**thoc-5 (THO Complex (Transcription factor/nuclear export) subunit) in Caenorhabditis elegans**

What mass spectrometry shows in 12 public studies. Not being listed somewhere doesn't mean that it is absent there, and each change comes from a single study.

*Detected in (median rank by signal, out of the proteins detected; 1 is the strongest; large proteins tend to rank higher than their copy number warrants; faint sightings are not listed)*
embryo | #980 of 1900 (1 study)
gonad | #1300 of 2700 (1 study)
young adult | #2100 of 5200 (2 studies, 1500 to 2800)
whole organism | #2400 of 5100 (3 studies, 1800 to 2800)
whole animal | #2400 of 5000 (3 studies, 2400 to 3400)

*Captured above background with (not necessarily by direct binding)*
streptavidin pull-downs of biotinylated proteins from whole Caenorhabditis elegans animals | DAF-16::TurboID pull-down vs control line pull-down, wild-type background | 39× (n=3)
antiserum co-immunoprecipitations from lysate of mixed-stage Caenorhabditis elegans worms | Sip1 pull-down vs pre-immune serum control, at 20 °C | 2.1× (n=3)
antiserum co-immunoprecipitations from lysate of mixed-stage Caenorhabditis elegans worms | Hsp16.2 pull-down vs pre-immune serum control, at 20 °C | 2.3× (n=3)
antiserum co-immunoprecipitations from lysate of mixed-stage Caenorhabditis elegans worms | Sip1 pull-down vs pre-immune serum control, at 37 °C | 3.1× (n=3)
antiserum co-immunoprecipitations from lysate of mixed-stage Caenorhabditis elegans worms | Hsp16.2 pull-down vs pre-immune serum control, at 37 °C | 3.1× (n=3)